Large ribosomal subunit protein eL14 domain-containing protein (LOC101262929) in Solanum lycopersicum

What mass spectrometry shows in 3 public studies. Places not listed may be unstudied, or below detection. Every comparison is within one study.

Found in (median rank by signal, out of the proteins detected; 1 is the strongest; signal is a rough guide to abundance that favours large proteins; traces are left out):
stamen  rank 360 of 2100 (1 study)
leaf  rank 410 of 2100 (1 study)

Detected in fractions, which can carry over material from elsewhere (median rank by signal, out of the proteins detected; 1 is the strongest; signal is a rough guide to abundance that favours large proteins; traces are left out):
phloem exudate  rank 380 of 1900 (1 study)